## RAP2A Ras-related protein Rap-2a, Sus scrofa

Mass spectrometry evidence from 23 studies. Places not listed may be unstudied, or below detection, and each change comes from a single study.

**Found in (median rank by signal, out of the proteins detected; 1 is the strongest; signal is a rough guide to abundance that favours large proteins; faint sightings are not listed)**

- monocyte-derived macrophages; #81 of 170 (1 study)
- monocyte-derived macrophages (Sus scrofa with Suid alphaherpesvirus 1); #100 of 200 (1 study)
- granulosa cells; #470 of 3700 (2 studies, 370 to 560)
- muscle satellite cells; #440 of 2700 (1 study)
- caudate nucleus; #640 of 5100 (1 study)
- monocyte-derived macrophages (Sus scrofa with African swine fever virus); #160 of 270 (1 study)
- anterior pituitary cells; #850 of 6400 (1 study)
- cerebral cortex; #1000 of 4600 (1 study)
- pancreatic ductal organoids; #1600 of 8300 (1 study)
- lung; #1300 of 4600 (1 study)
- blood plasma; #640 of 1000 (1 study)
- lung; #1600 of 6100 (1 study)
- IPEC-J2 cells (Sus scrofa with Salmonella enterica); #1100 of 2100 (1 study)
- proximal colon; #1500 of 3500 (1 study)
- endometrium; #1900 of 5100 (1 study)
- ileum; #1500 of 3300 (1 study)
- airway leukocytes; #1600 of 2400 (1 study)
- kidney; #1900 of 3300 (1 study)
- lung lower lobe; #1900 of 3200 (1 study)
- distal colon; #1900 of 3200 (1 study)
- jejunum; #2000 of 3500 (1 study)
- pituitary gland; #2900 of 6400 (1 study)
- lung upper lobe; #1900 of 2900 (1 study)
- longissimus dorsi muscle; #2700 of 5100 (1 study)
- pancreas; #3700 of 6500 (2 studies, 3400 to 4000)

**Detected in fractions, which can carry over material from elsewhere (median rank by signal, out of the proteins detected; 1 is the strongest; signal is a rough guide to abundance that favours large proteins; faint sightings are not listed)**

- gastric parietal cells, tubulovesicles; #320 of 2400 (1 study)
- seminal plasma, extracellular vesicles; #420 of 1500 (2 studies, 350 to 490)
- gastric parietal cells, stimulation-associated vesicles; #570 of 2400 (1 study)

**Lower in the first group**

- monocyte-derived macrophages differentiated in culture from blood of domestic pigs; African swine fever virus infection (24 h) vs mock infection: 1.8-fold (n=3)